## Liver metabolites after a 24 h fast versus normal feeding in saline-injected mice

Male C57BL/6J mice that had received daily saline injections were either fasted for 24 h or kept on normal chow, and liver metabolites were measured by targeted GC-MS. During fasting the liver breaks down glycogen, makes glucose from amino acids and other precursors, and converts fatty acids into ketone bodies.

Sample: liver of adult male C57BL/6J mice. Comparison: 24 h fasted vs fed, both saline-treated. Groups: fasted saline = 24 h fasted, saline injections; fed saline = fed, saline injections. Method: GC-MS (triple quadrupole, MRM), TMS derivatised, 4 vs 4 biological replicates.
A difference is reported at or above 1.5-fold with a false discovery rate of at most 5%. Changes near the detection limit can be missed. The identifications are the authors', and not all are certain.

Of 158 compounds compared, 10 were higher and 12 lower in “fasted saline” than in “fed saline”.

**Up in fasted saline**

| Name | Fold | q |
| --- | --- | --- |
| 3-Hydroxybutyric acid | 6.5x | 0.0009 |
| N-Butyrylglycine | 3.3x | 0.004 |
| Threonic acid | 3.1x | 0.004 |
| Glutaric acid | 3.1x | 0.01 |
| Adipic acid | 3x | 0.007 |
| 2-Hydroxyisovaleric acid | 2.7x | 0.004 |
| Phenylacetic acid | 2.2x | 0.02 |
| N-Formylmethionine | 2.1x | 0.02 |
| Cysteine | 2.1x | 0.009 |
| Acetylglycine | 1.9x | 0.04 |

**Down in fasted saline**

| Molecule | Fold | q |
| --- | --- | --- |
| Glucose 6-phosphate | 16x | 0.002 |
| Erythrulose | 7.4x | 0.02 |
| Fructose 6-phosphate | 4.4x | 0.02 |
| Glucuronic acid | 3.2x | 0.01 |
| Fructose 1-phosphate | 3.2x | 0.005 |
| Mannose 6-phosphate | 3x | 0.01 |
| Cystathionine | 2.9x | 0.03 |
| Mannose | 2.9x | 0.03 |
| Glucosamine | 2.7x | 0.004 |
| Arabitol | 2.5x | 0.03 |
| Tryptophan | 2x | 0.03 |
| Alanine | 1.8x | 0.02 |

The ketone body 3-hydroxybutyric acid rises 6.5-fold with fasting. Glucose 6-phosphate falls 16.4-fold, along with fructose 6-phosphate and fructose 1-phosphate, consistent with depleted glycogen and reduced sugar uptake. Alanine, a major gluconeogenic substrate, is also lower.